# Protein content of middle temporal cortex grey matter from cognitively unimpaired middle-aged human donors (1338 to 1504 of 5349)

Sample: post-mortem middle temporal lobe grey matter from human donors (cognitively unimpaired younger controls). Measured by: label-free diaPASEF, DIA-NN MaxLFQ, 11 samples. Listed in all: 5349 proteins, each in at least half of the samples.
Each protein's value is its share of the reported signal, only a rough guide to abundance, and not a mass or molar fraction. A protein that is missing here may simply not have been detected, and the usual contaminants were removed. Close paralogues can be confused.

{"rank": 1338, "gene name": "KARS1", "protein name": "Lysine--tRNA ligase", "share (ppm)": 100}
{"rank": 1339, "gene name": "SND1", "protein name": "Staphylococcal nuclease domain-containing protein 1", "share (ppm)": 100}
{"rank": 1340, "gene name": "PPIB", "protein name": "Peptidyl-prolyl cis-trans isomerase B", "share (ppm)": 100}
{"rank": 1341, "gene name": "GGT7", "protein name": "Glutathione hydrolase 7", "share (ppm)": 100}
{"rank": 1342, "gene name": "PPP2R5C", "protein name": "Serine/threonine-protein phosphatase 2A 56 kDa regulatory subunit gamma isoform", "share (ppm)": 100}
{"rank": 1343, "gene name": "ATL2", "protein name": "Atlastin-2", "share (ppm)": 100}
{"rank": 1344, "gene name": "PPM1H", "protein name": "Protein phosphatase 1H", "share (ppm)": 100}
{"rank": 1345, "gene name": "DGKA", "protein name": "Diacylglycerol kinase alpha", "share (ppm)": 100}
{"rank": 1346, "gene name": "VAT1L", "protein name": "Synaptic vesicle membrane protein VAT-1 homolog-like", "share (ppm)": 100}
{"rank": 1347, "gene name": "ATP6V1G1", "protein name": "V-type proton ATPase subunit G 1", "share (ppm)": 100}
{"rank": 1348, "gene name": "RPL15", "protein name": "Large ribosomal subunit protein eL15", "share (ppm)": 100}
{"rank": 1349, "gene name": "SUGT1", "protein name": "Protein SGT1 homolog", "share (ppm)": 100}
{"rank": 1350, "gene name": "GNPDA1", "protein name": "Glucosamine-6-phosphate deaminase 1", "share (ppm)": 100}
{"rank": 1351, "gene name": "GLIPR2", "protein name": "Golgi-associated plant pathogenesis-related protein 1", "share (ppm)": 100}
{"rank": 1352, "gene name": "APBB1", "protein name": "Amyloid beta precursor protein binding family B member 1", "share (ppm)": 100}
{"rank": 1353, "gene name": "C2CD5", "protein name": "C2 domain-containing protein 5", "share (ppm)": 100}
{"rank": 1354, "gene name": "TMX3", "protein name": "Protein disulfide-isomerase TMX3", "share (ppm)": 100}
{"rank": 1355, "gene name": "ACOT13", "protein name": "Acyl-coenzyme A thioesterase 13", "share (ppm)": 100}
{"rank": 1356, "gene name": "LARS1", "protein name": "Leucine--tRNA ligase, cytoplasmic", "share (ppm)": 99}
{"rank": 1357, "gene name": "RPL18", "protein name": "Large ribosomal subunit protein eL18", "share (ppm)": 99}
{"rank": 1358, "gene name": "PSMD4", "protein name": "26S proteasome non-ATPase regulatory subunit 4", "share (ppm)": 99}
{"rank": 1359, "gene name": "SRGAP3", "protein name": "SLIT-ROBO Rho GTPase-activating protein 3", "share (ppm)": 99}
{"rank": 1360, "gene name": "HERC1", "protein name": "Probable E3 ubiquitin-protein ligase HERC1", "share (ppm)": 99}
{"rank": 1361, "gene name": "IGLON5", "protein name": "IgLON family member 5", "share (ppm)": 99}
{"rank": 1362, "gene name": "RPL28", "protein name": "Large ribosomal subunit protein eL28", "share (ppm)": 99}
{"rank": 1363, "gene name": "NOVA2", "protein name": "RNA-binding protein Nova-2", "share (ppm)": 99}
{"rank": 1364, "gene name": "NUDT21", "protein name": "Cleavage and polyadenylation specificity factor subunit 5", "share (ppm)": 98}
{"rank": 1365, "gene name": "DLG1", "protein name": "Disks large homolog 1", "share (ppm)": 98}
{"rank": 1366, "gene name": "GPD1", "protein name": "Glycerol-3-phosphate dehydrogenase [NAD(+)], cytoplasmic", "share (ppm)": 98}
{"rank": 1367, "gene name": "CHCHD6", "protein name": "MICOS complex subunit MIC25", "share (ppm)": 98}
{"rank": 1368, "gene name": "ESYT1", "protein name": "Extended synaptotagmin-1", "share (ppm)": 98}
{"rank": 1369, "gene name": "UBA5", "protein name": "Ubiquitin-like modifier-activating enzyme 5", "share (ppm)": 98}
{"rank": 1370, "gene name": "ABLIM1", "protein name": "Actin-binding LIM protein 1", "share (ppm)": 98}
{"rank": 1371, "gene name": "SYT2", "protein name": "Synaptotagmin-2", "share (ppm)": 98}
{"rank": 1372, "gene name": "ERP29", "protein name": "Endoplasmic reticulum resident protein 29", "share (ppm)": 97}
{"rank": 1373, "gene name": "ITSN1", "protein name": "Intersectin-1", "share (ppm)": 97}
{"rank": 1374, "gene name": "GRHPR", "protein name": "Glyoxylate reductase/hydroxypyruvate reductase", "share (ppm)": 97}
{"rank": 1375, "gene name": "MFN2", "protein name": "Mitofusin-2", "share (ppm)": 97}
{"rank": 1376, "gene name": "YES1", "protein name": "Tyrosine-protein kinase Yes", "share (ppm)": 97}
{"rank": 1377, "gene name": "IARS1", "protein name": "Isoleucine--tRNA ligase, cytoplasmic", "share (ppm)": 97}
{"rank": 1378, "gene name": "NGEF", "protein name": "Ephexin-1", "share (ppm)": 97}
{"rank": 1379, "gene name": "NUDT3", "protein name": "Diphosphoinositol polyphosphate phosphohydrolase 1", "share (ppm)": 97}
{"rank": 1380, "gene name": "DDB1", "protein name": "DNA damage-binding protein 1", "share (ppm)": 96}
{"rank": 1381, "gene name": "NRXN3", "protein name": "Isoform of Q9Y4C0, Neurexin 3", "share (ppm)": 96}
{"rank": 1382, "gene name": "GABARAPL2", "protein name": "Gamma-aminobutyric acid receptor-associated protein-like 2", "share (ppm)": 96}
{"rank": 1383, "gene name": "PPP1CA", "protein name": "Serine/threonine-protein phosphatase PP1-alpha catalytic subunit", "share (ppm)": 96}
{"rank": 1384, "gene name": "LNPK", "protein name": "Endoplasmic reticulum junction formation protein lunapark", "share (ppm)": 96}
{"rank": 1385, "gene name": "VPS51", "protein name": "Vacuolar protein sorting-associated protein 51 homolog", "share (ppm)": 96}
{"rank": 1386, "gene name": "TIMM50", "protein name": "Mitochondrial import inner membrane translocase subunit TIM50", "share (ppm)": 96}
{"rank": 1387, "gene name": "RBMX", "protein name": "RNA-binding motif protein, X chromosome", "share (ppm)": 96}
{"rank": 1388, "gene name": "RDH11", "protein name": "Retinol dehydrogenase 11", "share (ppm)": 96}
{"rank": 1389, "gene name": "PHACTR1", "protein name": "Phosphatase and actin regulator 1", "share (ppm)": 96}
{"rank": 1390, "gene name": "MAP2K2", "protein name": "Dual specificity mitogen-activated protein kinase kinase 2", "share (ppm)": 95}
{"rank": 1391, "gene name": "AMPD2", "protein name": "AMP deaminase 2", "share (ppm)": 95}
{"rank": 1392, "gene name": "ANP32E", "protein name": "Acidic leucine-rich nuclear phosphoprotein 32 family member E", "share (ppm)": 95}
{"rank": 1393, "gene name": "KCNA2", "protein name": "Potassium voltage-gated channel subfamily A member 2", "share (ppm)": 95}
{"rank": 1394, "gene name": "PRPS1", "protein name": "Ribose-phosphate pyrophosphokinase 1", "share (ppm)": 95}
{"rank": 1395, "gene name": "FIS1", "protein name": "Mitochondrial fission 1 protein", "share (ppm)": 95}
{"rank": 1396, "gene name": "IST1", "protein name": "IST1 homolog", "share (ppm)": 95}
{"rank": 1397, "gene name": "RTCA", "protein name": "RNA 3'-terminal phosphate cyclase", "share (ppm)": 95}
{"rank": 1398, "gene name": "CDIPT", "protein name": "CDP-diacylglycerol--inositol 3-phosphatidyltransferase", "share (ppm)": 95}
{"rank": 1399, "gene name": "ARHGEF7", "protein name": "Isoform of Q14155, Rho guanine nucleotide exchange factor 7", "share (ppm)": 95}
{"rank": 1400, "gene name": "FKBP1A", "protein name": "Peptidyl-prolyl cis-trans isomerase FKBP1A", "share (ppm)": 95}
{"rank": 1401, "gene name": "RPL23", "protein name": "Large ribosomal subunit protein uL14", "share (ppm)": 95}
{"rank": 1402, "gene name": "IPO7", "protein name": "Importin-7", "share (ppm)": 94}
{"rank": 1403, "gene name": "RAB23", "protein name": "Ras-related protein Rab-23", "share (ppm)": 94}
{"rank": 1404, "gene name": "ELAVL4", "protein name": "ELAV-like protein 4", "share (ppm)": 94}
{"rank": 1405, "gene name": "RPS12", "protein name": "Small ribosomal subunit protein eS12", "share (ppm)": 94}
{"rank": 1406, "gene name": "GCDH", "protein name": "Glutaryl-CoA dehydrogenase, mitochondrial", "share (ppm)": 94}
{"rank": 1407, "gene name": "DTNA", "protein name": "Dystrobrevin alpha", "share (ppm)": 94}
{"rank": 1408, "gene name": "NAGK", "protein name": "N-acetyl-D-glucosamine kinase", "share (ppm)": 94}
{"rank": 1409, "gene name": "CTNND2", "protein name": "Catenin delta-2", "share (ppm)": 94}
{"rank": 1410, "gene name": "SLC25A1", "protein name": "Tricarboxylate transport protein, mitochondrial", "share (ppm)": 94}
{"rank": 1411, "gene name": "TMEM35A", "protein name": "Novel acetylcholine receptor chaperone", "share (ppm)": 94}
{"rank": 1412, "gene name": "DCXR", "protein name": "L-xylulose reductase", "share (ppm)": 94}
{"rank": 1413, "gene name": "PTGES2", "protein name": "Prostaglandin E synthase 2", "share (ppm)": 94}
{"rank": 1414, "gene name": "APEH", "protein name": "Acylamino-acid-releasing enzyme", "share (ppm)": 93}
{"rank": 1415, "gene name": "MAPK8IP3", "protein name": "C-Jun-amino-terminal kinase-interacting protein 3", "share (ppm)": 93}
{"rank": 1416, "gene name": "VMA21", "protein name": "Vacuolar ATPase assembly integral membrane protein VMA21", "share (ppm)": 93}
{"rank": 1417, "gene name": "HSDL1", "protein name": "Inactive hydroxysteroid dehydrogenase-like protein 1", "share (ppm)": 93}
{"rank": 1418, "gene name": "JAM3", "protein name": "Junctional adhesion molecule C", "share (ppm)": 93}
{"rank": 1419, "gene name": "PDXP", "protein name": "Chronophin", "share (ppm)": 93}
{"rank": 1420, "gene name": "FKBP8", "protein name": "Peptidyl-prolyl cis-trans isomerase FKBP8", "share (ppm)": 93}
{"rank": 1421, "gene name": "IRGQ", "protein name": "Immunity-related GTPase family Q protein", "share (ppm)": 93}
{"rank": 1422, "gene name": "RARS1", "protein name": "Arginine--tRNA ligase, cytoplasmic", "share (ppm)": 92}
{"rank": 1423, "gene name": "KCTD16", "protein name": "BTB/POZ domain-containing protein KCTD16", "share (ppm)": 92}
{"rank": 1424, "gene name": "ACTBL2", "protein name": "Beta-actin-like protein 2", "share (ppm)": 92}
{"rank": 1425, "gene name": "PSMA2", "protein name": "Proteasome subunit alpha type-2", "share (ppm)": 92}
{"rank": 1426, "gene name": "CLSTN1", "protein name": "Calsyntenin-1", "share (ppm)": 92}
{"rank": 1427, "gene name": "EXOC7", "protein name": "Isoform of Q9UPT5, Exocyst complex component 7", "share (ppm)": 92}
{"rank": 1428, "gene name": "GPRIN1", "protein name": "G protein-regulated inducer of neurite outgrowth 1", "share (ppm)": 92}
{"rank": 1429, "gene name": "RUVBL1", "protein name": "RuvB-like 1", "share (ppm)": 92}
{"rank": 1430, "gene name": "RRAS", "protein name": "Ras-related protein R-Ras", "share (ppm)": 92}
{"rank": 1431, "gene name": "PA2G4", "protein name": "Proliferation-associated protein 2G4", "share (ppm)": 91}
{"rank": 1432, "gene name": "TMEM160", "protein name": "Transmembrane protein 160", "share (ppm)": 91}
{"rank": 1433, "gene name": "NECAP1", "protein name": "Adaptin ear-binding coat-associated protein 1", "share (ppm)": 91}
{"rank": 1434, "gene name": "FGF12", "protein name": "Fibroblast growth factor 12", "share (ppm)": 91}
{"rank": 1435, "gene name": "LAMTOR1", "protein name": "Ragulator complex protein LAMTOR1", "share (ppm)": 90}
{"rank": 1436, "gene name": "SYNGR2", "protein name": "Synaptogyrin-2", "share (ppm)": 90}
{"rank": 1437, "gene name": "CAMKK1", "protein name": "Calcium/calmodulin-dependent protein kinase kinase 1", "share (ppm)": 90}
{"rank": 1438, "gene name": "MIF", "protein name": "Macrophage migration inhibitory factor", "share (ppm)": 90}
{"rank": 1439, "gene name": "PGRMC2", "protein name": "Membrane-associated progesterone receptor component 2", "share (ppm)": 90}
{"rank": 1440, "gene name": "GPR158", "protein name": "Metabotropic glycine receptor", "share (ppm)": 90}
{"rank": 1441, "gene name": "AP3S1", "protein name": "AP-3 complex subunit sigma-1", "share (ppm)": 90}
{"rank": 1442, "gene name": "SLC25A23", "protein name": "Mitochondrial adenyl nucleotide antiporter SLC25A23", "share (ppm)": 90}
{"rank": 1443, "gene name": "CLIC4", "protein name": "Chloride intracellular channel protein 4", "share (ppm)": 90}
{"rank": 1444, "gene name": "BAG6", "protein name": "Large proline-rich protein BAG6", "share (ppm)": 90}
{"rank": 1445, "gene name": "ASAP1", "protein name": "Arf-GAP with SH3 domain, ANK repeat and PH domain-containing protein 1", "share (ppm)": 89}
{"rank": 1446, "gene name": "CACNG2", "protein name": "Voltage-dependent calcium channel gamma-2 subunit", "share (ppm)": 89}
{"rank": 1447, "gene name": "USP9X", "protein name": "Ubiquitin carboxyl-terminal hydrolase 9X", "share (ppm)": 89}
{"rank": 1448, "gene name": "PDK2", "protein name": "[Pyruvate dehydrogenase (acetyl-transferring)] kinase isozyme 2, mitochondrial", "share (ppm)": 89}
{"rank": 1449, "gene name": "ACTR1B", "protein name": "Beta-centractin", "share (ppm)": 89}
{"rank": 1450, "gene name": "TMEM126A", "protein name": "Transmembrane protein 126A", "share (ppm)": 89}
{"rank": 1451, "gene name": "MYEF2", "protein name": "Isoform of Q9P2K5, Myelin expression factor 2", "share (ppm)": 89}
{"rank": 1452, "gene name": "GLO1", "protein name": "Lactoylglutathione lyase", "share (ppm)": 89}
{"rank": 1453, "gene name": "DNAJA1", "protein name": "DnaJ homolog subfamily A member 1", "share (ppm)": 89}
{"rank": 1454, "gene name": "NTRK2", "protein name": "BDNF/NT-3 growth factors receptor", "share (ppm)": 89}
{"rank": 1455, "gene name": "MARK1", "protein name": "Serine/threonine-protein kinase MARK1", "share (ppm)": 89}
{"rank": 1456, "gene name": "TTC7B", "protein name": "Tetratricopeptide repeat protein 7B", "share (ppm)": 89}
{"rank": 1457, "gene name": "TOM1", "protein name": "Target of Myb1 membrane trafficking protein", "share (ppm)": 89}
{"rank": 1458, "gene name": "CDIP1", "protein name": "Cell death-inducing p53-target protein 1", "share (ppm)": 88}
{"rank": 1459, "gene name": "AP1S1", "protein name": "AP-1 complex subunit sigma-1A", "share (ppm)": 88}
{"rank": 1460, "gene name": "DNAJB1", "protein name": "DnaJ homolog subfamily B member 1", "share (ppm)": 88}
{"rank": 1461, "gene name": "ABHD16A", "protein name": "Phosphatidylserine lipase ABHD16A", "share (ppm)": 88}
{"rank": 1462, "gene name": "GSTT2", "protein name": "Glutathione S-transferase theta-2", "share (ppm)": 88}
{"rank": 1463, "gene name": "ELMO1", "protein name": "Engulfment and cell motility protein 1", "share (ppm)": 88}
{"rank": 1464, "gene name": "SNX6", "protein name": "Sorting nexin-6", "share (ppm)": 88}
{"rank": 1465, "gene name": "TRIM3", "protein name": "Tripartite motif-containing protein 3", "share (ppm)": 88}
{"rank": 1466, "gene name": "EEA1", "protein name": "Early endosome antigen 1", "share (ppm)": 88}
{"rank": 1467, "gene name": "ACADM", "protein name": "Medium-chain specific acyl-CoA dehydrogenase, mitochondrial", "share (ppm)": 88}
{"rank": 1468, "gene name": "SERPINA3", "protein name": "Alpha-1-antichymotrypsin", "share (ppm)": 88}
{"rank": 1469, "gene name": "CD63", "protein name": "CD63 antigen", "share (ppm)": 88}
{"rank": 1470, "gene name": "ARL6IP1", "protein name": "ADP-ribosylation factor-like protein 6-interacting protein 1", "share (ppm)": 88}
{"rank": 1471, "gene name": "ME2", "protein name": "NAD-dependent malic enzyme, mitochondrial", "share (ppm)": 88}
{"rank": 1472, "gene name": "MTARC2", "protein name": "Mitochondrial amidoxime reducing component 2", "share (ppm)": 87}
{"rank": 1473, "gene name": "RAB27B", "protein name": "Ras-related protein Rab-27B", "share (ppm)": 87}
{"rank": 1474, "gene name": "TBC1D9B", "protein name": "TBC1 domain family member 9B", "share (ppm)": 87}
{"rank": 1475, "gene name": "HSPG2", "protein name": "Basement membrane-specific heparan sulfate proteoglycan core protein", "share (ppm)": 87}
{"rank": 1476, "gene name": "SUB1", "protein name": "Activated RNA polymerase II transcriptional coactivator p15", "share (ppm)": 87}
{"rank": 1477, "gene name": "RPL19", "protein name": "Large ribosomal subunit protein eL19", "share (ppm)": 87}
{"rank": 1478, "gene name": "EPRS1", "protein name": "Bifunctional glutamate/proline--tRNA ligase", "share (ppm)": 87}
{"rank": 1479, "gene name": "STK39", "protein name": "STE20/SPS1-related proline-alanine-rich protein kinase", "share (ppm)": 87}
{"rank": 1480, "gene name": "RUVBL2", "protein name": "RuvB-like 2", "share (ppm)": 87}
{"rank": 1481, "gene name": "ATP9A", "protein name": "Probable phospholipid-transporting ATPase IIA", "share (ppm)": 87}
{"rank": 1482, "gene name": "EVL", "protein name": "Ena/VASP-like protein", "share (ppm)": 87}
{"rank": 1483, "gene name": "EIF5", "protein name": "Eukaryotic translation initiation factor 5", "share (ppm)": 87}
{"rank": 1484, "gene name": "RAB39B", "protein name": "Ras-related protein Rab-39B", "share (ppm)": 87}
{"rank": 1485, "gene name": "RPL5", "protein name": "Large ribosomal subunit protein uL18", "share (ppm)": 87}
{"rank": 1486, "gene name": "PSMC6", "protein name": "26S proteasome regulatory subunit 10B", "share (ppm)": 87}
{"rank": 1487, "gene name": "PBXIP1", "protein name": "Pre-B-cell leukemia transcription factor-interacting protein 1", "share (ppm)": 86}
{"rank": 1488, "gene name": "GAD2", "protein name": "Glutamate decarboxylase 2", "share (ppm)": 86}
{"rank": 1489, "gene name": "DIABLO", "protein name": "Diablo IAP-binding mitochondrial protein", "share (ppm)": 86}
{"rank": 1490, "gene name": "GRIN1", "protein name": "Glutamate receptor ionotropic, NMDA 1", "share (ppm)": 86}
{"rank": 1491, "gene name": "SNX12", "protein name": "Sorting nexin-12", "share (ppm)": 86}
{"rank": 1492, "gene name": "TRIM9", "protein name": "Isoform of Q9C026, Tripartite motif containing 9", "share (ppm)": 86}
{"rank": 1493, "gene name": "C4A", "protein name": "Isoform of P0C0L4, Complement C4-A", "share (ppm)": 85}
{"rank": 1494, "gene name": "PURB", "protein name": "Transcriptional regulator protein Pur-beta", "share (ppm)": 85}
{"rank": 1495, "gene name": "GCLC", "protein name": "Glutamate--cysteine ligase catalytic subunit", "share (ppm)": 85}
{"rank": 1496, "gene name": "HSDL2", "protein name": "Hydroxysteroid dehydrogenase-like protein 2", "share (ppm)": 85}
{"rank": 1497, "gene name": "NSFL1C", "protein name": "NSFL1 cofactor p47", "share (ppm)": 85}
{"rank": 1498, "gene name": "PSMC4", "protein name": "26S proteasome regulatory subunit 6B", "share (ppm)": 85}
{"rank": 1499, "gene name": "APPL1", "protein name": "DCC-interacting protein 13-alpha", "share (ppm)": 85}
{"rank": 1500, "gene name": "SORBS1", "protein name": "Sorbin and SH3 domain-containing protein 1", "share (ppm)": 85}
{"rank": 1501, "gene name": "PTPRS", "protein name": "Receptor-type tyrosine-protein phosphatase S", "share (ppm)": 85}
{"rank": 1502, "gene name": "CLIP2", "protein name": "CAP-Gly domain-containing linker protein 2", "share (ppm)": 85}
{"rank": 1503, "gene name": "OCRL", "protein name": "Inositol polyphosphate 5-phosphatase OCRL", "share (ppm)": 85}
{"rank": 1504, "gene name": "RUSF1", "protein name": "RUS family member 1", "share (ppm)": 85}